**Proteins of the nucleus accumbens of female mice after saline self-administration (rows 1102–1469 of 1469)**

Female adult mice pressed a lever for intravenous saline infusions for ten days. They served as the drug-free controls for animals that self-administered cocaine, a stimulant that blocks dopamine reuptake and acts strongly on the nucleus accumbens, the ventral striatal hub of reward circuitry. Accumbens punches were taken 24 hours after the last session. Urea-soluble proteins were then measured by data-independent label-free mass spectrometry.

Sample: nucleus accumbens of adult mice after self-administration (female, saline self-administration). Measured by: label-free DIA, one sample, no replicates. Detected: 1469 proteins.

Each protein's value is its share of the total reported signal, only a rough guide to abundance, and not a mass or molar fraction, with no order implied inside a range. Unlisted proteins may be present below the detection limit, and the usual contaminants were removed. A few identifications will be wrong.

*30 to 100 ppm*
Aco1 (Cytoplasmic aconitate hydratase); Acsbg1 (Long-chain-fatty-acid--CoA ligase ACSBG1); Actr10 (Actin-related protein 10); Atad3a (ATPase family AAA domain-containing protein 3A); Cadm4 (Cell adhesion molecule 4); Cct6b (T-complex protein 1 subunit zeta-2); Cd81 (CD81 antigen); Chordc1 (Cysteine and histidine-rich domain-containing protein 1); Cox5b (Cytochrome c oxidase subunit 5B, mitochondrial); Cul3 (Cullin-3); Cyld (Ubiquitin carboxyl-terminal hydrolase CYLD); Ddb1 (DNA damage-binding protein 1); Ddx17 (Probable ATP-dependent RNA helicase DDX17); Drg2 (Developmentally-regulated GTP-binding protein 2); Ehd1 (EH domain-containing protein 1); Fermt2 (Fermitin family homolog 2); Gk (Glycerol kinase); Gnl1 (Guanine nucleotide-binding protein-like 1); Grm2 (Metabotropic glutamate receptor 2); Hnrnpll (Heterogeneous nuclear ribonucleoprotein L-like); Huwe1 (E3 ubiquitin-protein ligase HUWE1); Ipo5 (Importin-5); Kgd4 (Alpha-ketoglutarate dehydrogenase component 4); Lactb (Serine beta-lactamase-like protein LACTB, mitochondrial); Lrpprc (Leucine-rich PPR motif-containing protein, mitochondrial); Macf1 (Microtubule-actin cross-linking factor 1, isoforms 1/2/3/4); Mccc1 (Methylcrotonoyl-CoA carboxylase subunit alpha, mitochondrial); Nars1 (Asparagine--tRNA ligase, cytoplasmic); Ndufs4 (NADH dehydrogenase [ubiquinone] iron-sulfur protein 4, mitochondrial).
Nmt1 (Glycylpeptide N-tetradecanoyltransferase 1); Nrgn (Neurogranin); Omg (Oligodendrocyte-myelin glycoprotein); Ppp2r5c (Serine/threonine-protein phosphatase 2A 56 kDa regulatory subunit gamma isoform); Ppt1 (Palmitoyl-protein thioesterase 1); Psd3 (PH and SEC7 domain-containing protein 3); Psme1 (Proteasome activator complex subunit 1); Rap2c (Ras-related protein Rap-2c); Rbp1 (Retinol-binding protein 1); Rgs14 (Regulator of G-protein signaling 14); Rnpep (Aminopeptidase B); Rpn2 (Dolichyl-diphosphooligosaccharide--protein glycosyltransferase subunit 2); Rtcb (RNA-splicing ligase RtcB homolog); Scrn3 (Secernin-3); Slc25a51 (Mitochondrial nicotinamide adenine dinucleotide transporter SLC25A51); Slc4a7 (Sodium bicarbonate cotransporter 3); Sptb (Spectrin beta chain, erythrocytic); Srm (Spermidine synthase); Ssb (Lupus La protein homolog); Stam (Signal transducing adapter molecule 1); Trio (Triple functional domain protein); Vps51 (Vacuolar protein sorting-associated protein 51 homolog); Ykt6 (Synaptobrevin homolog YKT6).

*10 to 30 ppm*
Abcb7 (Iron-sulfur clusters transporter ABCB7, mitochondrial); Abcd3 (ATP-binding cassette sub-family D member 3); Abhd12 (Lysophosphatidylserine lipase ABHD12); Acadsb (Short/branched chain specific acyl-CoA dehydrogenase, mitochondrial); Acot9 (Acyl-coenzyme A thioesterase 9, mitochondrial); Acss1 (Acetyl-coenzyme A synthetase 2-like, mitochondrial); Afdn (Afadin); Agap1 (Arf-GAP with GTPase, ANK repeat and PH domain-containing protein 1); Aifm1 (Apoptosis-inducing factor 1, mitochondrial); Aimp1 (Aminoacyl tRNA synthase complex-interacting multifunctional protein 1); Ajm1 (Apical junction component 1 homolog); Ak3 (GTP:AMP phosphotransferase AK3, mitochondrial).
Ak4 (Adenylate kinase 4, mitochondrial); Alg2 (Alpha-1,3/1,6-mannosyltransferase ALG2); Ank3 (Ankyrin-3); Ap3s1 (AP-3 complex subunit sigma-1); App (Amyloid-beta precursor protein); Appl1 (DCC-interacting protein 13-alpha); Aprt (Adenine phosphoribosyltransferase); Arhgap44 (Rho GTPase-activating protein 44); Arhgef7 (Rho guanine nucleotide exchange factor 7); Arl8b (ADP-ribosylation factor-like protein 8B); Armc10 (Armadillo repeat-containing protein 10); Arvcf (Splicing regulator ARVCF).
Atp8a1 (Phospholipid-transporting ATPase IA); Atpaf1 (ATP synthase mitochondrial F1 complex assembly factor 1); Bag5 (BAG family molecular chaperone regulator 5); Baiap3 (BAI1-associated protein 3); Bcas1 (Breast carcinoma-amplified sequence 1 homolog); Bmp2k (BMP-2-inducible protein kinase); Bsg (Basigin); Cacna1e (Voltage-dependent R-type calcium channel subunit alpha-1E); Cacna2d3 (Voltage-dependent calcium channel subunit alpha-2/delta-3); Calb1 (Calbindin); Cbx3 (Chromobox protein homolog 3); Ccny (Cyclin-Y).
Cdc42bpb (Serine/threonine-protein kinase MRCK beta); Celf2 (CUGBP Elav-like family member 2); Chmp7 (Charged multivesicular body protein 7); Chtop (Chromatin target of PRMT1 protein); Ckap5 (Cytoskeleton-associated protein 5); Clasp1 (CLIP-associating protein 1); Cmpk2 (UMP-CMP kinase 2, mitochondrial); Cntn2 (Contactin-2); Comtd1 (Catechol O-methyltransferase domain-containing protein 1); Copg2 (Coatomer subunit gamma-2); Cops8 (COP9 signalosome complex subunit 8); Coq9 (Ubiquinone biosynthesis protein COQ9, mitochondrial).
Crk (Adapter molecule crk); Cse1l (Exportin-2); Csnk1a1 (Casein kinase I isoform alpha); Cul1 (Cullin-1); Cul4a (Cullin-4A); Cul5 (Cullin-5); Cuta (Protein CutA); Cyb5r3 (NADH-cytochrome b5 reductase 3); Cyfip1 (Cytoplasmic FMR1-interacting protein 1); Dhx15 (ATP-dependent RNA helicase DHX15); Dnaja3 (DnaJ homolog subfamily A member 3, mitochondrial); Dpp3 (Dipeptidyl peptidase 3).
Dync1i2 (Cytoplasmic dynein 1 intermediate chain 2); Eftud2 (116 kDa U5 small nuclear ribonucleoprotein component); Eif4g1 (Eukaryotic translation initiation factor 4 gamma 1); Elmod1 (ELMO domain-containing protein 1); Entpd2 (Ectonucleoside triphosphate diphosphohydrolase 2); Exoc2 (Exocyst complex component 2); Exoc4 (Exocyst complex component 4); Exoc8 (Exocyst complex component 8); Faah (Fatty-acid amide hydrolase 1); Fahd1 (Oxaloacetate tautomerase FAHD1, mitochondrial); Fam177a1 (Protein FAM177A1); Farp1 (FERM, ARHGEF and pleckstrin domain-containing protein 1).
Fdps (Farnesyl pyrophosphate synthase); Fkbp8 (Peptidyl-prolyl cis-trans isomerase FKBP8); Flad1 (FAD synthase); Flna (Filamin-A); Fuom (Fucose mutarotase); G3bp2 (Ras GTPase-activating protein-binding protein 2); Gabbr1 (Gamma-aminobutyric acid type B receptor subunit 1); Gcn1 (Stalled ribosome sensor GCN1); Gmps (GMP synthase [glutamine-hydrolyzing]); Gria3 (Glutamate receptor 3); Grik2 (Glutamate receptor ionotropic, kainate 2); Gsk3a (Glycogen synthase kinase-3 alpha).
Hdgfl3 (Hepatoma-derived growth factor-related protein 3); Heatr5b (HEAT repeat-containing protein 5B); Hnrnpf (Heterogeneous nuclear ribonucleoprotein F); Hsd17b12 (Very-long-chain 3-oxoacyl-CoA reductase); Hsd17b4 (Peroxisomal multifunctional enzyme type 2); Iars2 (Isoleucine--tRNA ligase, mitochondrial); Inf2 (Inverted formin-2); Iqsec3 (IQ motif and SEC7 domain-containing protein 3); Kazn (Kazrin); Kiaa0513 (Uncharacterized protein KIAA0513); Kif5b (Kinesin-1 heavy chain); Kpna1 (Importin subunit alpha-5).
Lta4h (Leukotriene A-4 hydrolase); Lypla2 (Acyl-protein thioesterase 2); Mcu (Calcium uniporter protein, mitochondrial); Mdp1 (Magnesium-dependent phosphatase 1); Me2 (NAD-dependent malic enzyme, mitochondrial); Micu3 (Calcium uptake protein 3, mitochondrial); Mpi (Mannose-6-phosphate isomerase); Mtor (Serine/threonine-protein kinase mTOR); Myh9 (Myosin-9); Myo18a (Unconventional myosin-XVIIIa); Naa15 (N-alpha-acetyltransferase 15, NatA auxiliary subunit); Ndrg3 (Protein NDRG3).
Ndufb5 (NADH dehydrogenase [ubiquinone] 1 beta subcomplex subunit 5, mitochondrial); Nedd4 (E3 ubiquitin-protein ligase NEDD4); Nf1 (Neurofibromin); Nfs1 (Cysteine desulfurase); Nif3l1 (NIF3-like protein 1); Nlgn4l (Neuroligin 4-like); Nop56 (Nucleolar protein 56); Ntrk2 (BDNF/NT-3 growth factors receptor); Oat (Ornithine aminotransferase, mitochondrial); Oga (Protein O-GlcNAcase); Ogt (UDP-N-acetylglucosamine--peptide N-acetylglucosaminyltransferase 110 kDa subunit); Padi2 (Protein-arginine deiminase type-2).
Pcbp3 (Poly(rC)-binding protein 3); Pde4c (3',5'-cyclic-AMP phosphodiesterase 4C); Pdpk1 (3-phosphoinositide-dependent protein kinase 1); Picalm (Phosphatidylinositol-binding clathrin assembly protein); Pik3r4 (Phosphoinositide 3-kinase regulatory subunit 4); Pitpnm2 (Membrane-associated phosphatidylinositol transfer protein 2); Pls3 (Plastin-3); Plxna2 (Plexin-A2); Pnp (Purine nucleoside phosphorylase); Ppm1a (Protein phosphatase 1A); Prpf19 (Pre-mRNA-processing factor 19); Psmb4 (Proteasome subunit beta type-4).
Psmb7 (Proteasome subunit beta type-7); Psmc4 (26S proteasome regulatory subunit 6B); Psmd13 (26S proteasome non-ATPase regulatory subunit 13); Psmd8 (26S proteasome non-ATPase regulatory subunit 8); Psme2 (Proteasome activator complex subunit 2); Ptbp1 (Polypyrimidine tract-binding protein 1); Ptma (Prothymosin alpha); Ptpn11 (Tyrosine-protein phosphatase non-receptor type 11); Pygl (Glycogen phosphorylase, liver form); Pzp (Pregnancy zone protein); Rab5b (Ras-related protein Rab-5B); Rabggta (Geranylgeranyl transferase type-2 subunit alpha).
Rap1gap2 (Rap1 GTPase-activating protein 2); Rapgef4 (Rap guanine nucleotide exchange factor 4); Rars1 (Arginine--tRNA ligase, cytoplasmic); Rasal1 (RasGAP-activating-like protein 1); Rbm39 (RNA-binding protein 39); Ric8a (Chaperone Ric-8A); Rin1 (Ras and Rab interactor 1); RO60 (RNA-binding protein Ro60); Rock2 (Rho-associated protein kinase 2); Rpl35 (Large ribosomal subunit protein uL29); Rpl5 (Large ribosomal subunit protein uL18); Rps6ka6 (Ribosomal protein S6 kinase alpha-6).
Rraga (Ras-related GTP-binding protein A); Rragb (Ras-related GTP-binding protein B); RtcA (RNA 3'-terminal phosphate cyclase); Ryr2 (Ryanodine receptor 2); Sacm1l (Phosphatidylinositol-3-phosphatase SAC1); Sar1a (Small COPII coat GTPase SAR1A); Scai (Protein SCAI); Scn4a (Sodium channel protein type 4 subunit alpha); Sec31a (Protein transport protein Sec31A); Septin14 (Septin-14); Septin4 (Septin-4); Serpina1b (Alpha-1-antitrypsin 1-2).
Sfxn5 (Sideroflexin-5); Sh3gl1 (Endophilin-A2); Shank2 (SH3 and multiple ankyrin repeat domains protein 2); Sipa1l1 (Signal-induced proliferation-associated 1-like protein 1); Slc17a6 (Vesicular glutamate transporter 2); Slc17a8 (Vesicular glutamate transporter 3); Slc25a25 (Mitochondrial adenyl nucleotide antiporter SLC25A25); Slc25a42 (Mitochondrial coenzyme A transporter SLC25A42); Slc25a46 (Mitochondrial outer membrane protein SLC25A46); Slc27a4 (Long-chain fatty acid transport protein 4); Slk (STE20-like serine/threonine-protein kinase); Smap2 (Stromal membrane-associated protein 2).
Smpd3 (Sphingomyelin phosphodiesterase 3); Snd1 (Staphylococcal nuclease domain-containing protein 1); Snrnp200 (U5 small nuclear ribonucleoprotein 200 kDa helicase); Snrpf (Small nuclear ribonucleoprotein F); Snx6 (Sorting nexin-6); Sphk2 (Sphingosine kinase 2); Src (Proto-oncogene tyrosine-protein kinase Src); Srgap3 (SLIT-ROBO Rho GTPase-activating protein 3); Sugt1 (Protein SGT1 homolog); Synj2bp (Synaptojanin-2-binding protein); Syt17 (Synaptotagmin-17); Tbc1d24 (TBC1 domain family member 24).
Tigar (Fructose-2,6-bisphosphatase TIGAR); Tln1 (Talin-1); Tnpo2 (Transportin-2); Tnpo3 (Transportin-3); Tom1 (Target of Myb1 membrane trafficking protein); Tomm34 (Mitochondrial import receptor subunit TOM34); Tpm1 (Tropomyosin alpha-1 chain); Tpm3 (Tropomyosin alpha-3 chain); Trim2 (Tripartite motif-containing protein 2); Tsnax (Translin-associated protein X); Tspan7 (Tetraspanin-7); Ttc7b (Tetratricopeptide repeat protein 7B).
Txnl1 (Thioredoxin-like protein 1); Uba2 (SUMO-activating enzyme subunit 2); Ubr4 (E3 ubiquitin-protein ligase UBR4); Unc13a (Protein unc-13 homolog A); Uso1 (General vesicular transport factor p115); Usp15 (Ubiquitin carboxyl-terminal hydrolase 15); Usp4 (Ubiquitin carboxyl-terminal hydrolase 4); Vapa (Vesicle-associated membrane protein-associated protein A); Vars1 (Valine--tRNA ligase); Wdr54 (WD repeat-containing protein 54); Xpo7 (Exportin-7).

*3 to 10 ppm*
Abce1 (ATP-binding cassette sub-family E member 1); Acot2 (Acyl-coenzyme A thioesterase 2, mitochondrial); Acsf3 (Malonate--CoA ligase ACSF3, mitochondrial); Acy1 (Aminoacylase-1); Acyp2 (Acylphosphatase-2); Adss1 (Adenylosuccinate synthetase isozyme 1); Agk (Acylglycerol kinase, mitochondrial); Aldh18a1 (Delta-1-pyrroline-5-carboxylate synthase); Anln (Anillin); Arl8a (ADP-ribosylation factor-like protein 8A); Armc6 (Armadillo repeat-containing protein 6); Asns (Asparagine synthetase [glutamine-hydrolyzing]); Atad1 (Outer mitochondrial transmembrane helix translocase); Atat1 (Alpha-tubulin N-acetyltransferase 1); Blmh (Bleomycin hydrolase); Blvra (Biliverdin reductase A); Btbd17 (BTB/POZ domain-containing protein 17); Btbd8 (BTB/POZ domain-containing protein 8); Clmn (Calmin); Cnksr2 (Connector enhancer of kinase suppressor of ras 2); Cntnap2 (Contactin-associated protein-like 2); Comt (Catechol O-methyltransferase); Copg1 (Coatomer subunit gamma-1); Ddx3y (ATP-dependent RNA helicase DDX3Y); Dnaja1 (DnaJ homolog subfamily A member 1); Drap1 (Dr1-associated corepressor); Eif1 (Eukaryotic translation initiation factor 1); Eif2b1 (Translation initiation factor eIF2B subunit alpha).
Eif3h (Eukaryotic translation initiation factor 3 subunit H); Eif4a1 (Eukaryotic initiation factor 4A-I); Eif4a3 (Eukaryotic initiation factor 4A-III); Elp3 (Elongator complex protein 3); Exoc1 (Exocyst complex component 1); Fmr1 (Fragile X messenger ribonucleoprotein 1); Gmppb (Mannose-1-phosphate guanylyltransferase catalytic subunit beta); Gpr158 (Metabotropic glycine receptor); Grm5 (Metabotropic glutamate receptor 5); Hnrnpdl (Heterogeneous nuclear ribonucleoprotein D-like); Ipo9 (Importin-9); Kif2a (Kinesin-like protein KIF2A); Kpna6 (Importin subunit alpha-7); L2hgdh (L-2-hydroxyglutarate dehydrogenase, mitochondrial); Lars1 (Leucine--tRNA ligase, cytoplasmic); Mars1 (Methionine--tRNA ligase, cytoplasmic); Mms19 (MMS19 nucleotide excision repair protein homolog); Mtap (S-methyl-5'-thioadenosine phosphorylase); Mtss2 (Protein MTSS 2); Numbl (Numb-like protein); P01864 (Ig gamma-2A chain C region secreted form); Pak2 (Serine/threonine-protein kinase PAK 2); Pck2 (Phosphoenolpyruvate carboxykinase [GTP], mitochondrial); Pex5l (PEX5-related protein); Plcxd3 (PI-PLC X domain-containing protein 3); Ppfia3 (Liprin-alpha-3); Ppm1f (Protein phosphatase 1F); Ppp2cb (Serine/threonine-protein phosphatase 2A catalytic subunit beta isoform).
Prpsap1 (Phosphoribosyl pyrophosphate synthase-associated protein 1); Rab3gap2 (Rab3 GTPase-activating protein non-catalytic subunit); Rab8a (Ras-related protein Rab-8A); Rgs6 (Regulator of G-protein signaling 6); Rhog (Rho-related GTP-binding protein RhoG); Rpl3 (Large ribosomal subunit protein uL3); Sdr39u1 (Epimerase family protein SDR39U1); Septin10 (Septin-10); Serpina3m (Serine protease inhibitor A3M); Setd3 (Actin-histidine N-methyltransferase); Sh3gl3 (Endophilin-A3); Shroom2 (Protein Shroom2); Snx27 (Sorting nexin-27); Sparcl1 (SPARC-like protein 1); Stk24 (Serine/threonine-protein kinase 24); Stk25 (Serine/threonine-protein kinase 25); Stk32c (Serine/threonine-protein kinase 32C); Stx16 (Syntaxin-16); Stxbp5 (Syntaxin-binding protein 5); Syne1 (Nesprin-1); Tbcb (Tubulin-folding cofactor B); Txndc5 (Thioredoxin domain-containing protein 5); Uba5 (Ubiquitin-like modifier-activating enzyme 5); Uggt1 (UDP-glucose:glycoprotein glucosyltransferase 1); Unc13b (Protein unc-13 homolog B); Usp11 (Ubiquitin carboxyl-terminal hydrolase 11); Vps13a (Intermembrane lipid transfer protein VPS13A); Vps50 (Syndetin).

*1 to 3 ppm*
Acot1 (Acyl-coenzyme A thioesterase 1); Astn1 (Astrotactin-1); Exoc6b (Exocyst complex component 6B); F8a1 (40-kDa huntingtin-associated protein); Hnrnph2 (Heterogeneous nuclear ribonucleoprotein H2); Mecr (Enoyl-[acyl-carrier-protein] reductase, mitochondrial); Nrbp1 (Nuclear receptor-binding protein); Psmd5 (26S proteasome non-ATPase regulatory subunit 5); Rab6a (Ras-related protein Rab-6A); Ralgapb (Ral GTPase-activating protein subunit beta); Skt (Sickle tail protein); Thop1 (Thimet oligopeptidase).

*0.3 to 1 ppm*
Gbp5 (Guanylate-binding protein 5); Osbpl10 (Oxysterol-binding protein-related protein 10); Ptprn2 (Receptor-type tyrosine-protein phosphatase N2); Sf3b3 (Splicing factor 3B subunit 3); Shank1 (SH3 and multiple ankyrin repeat domains protein 1).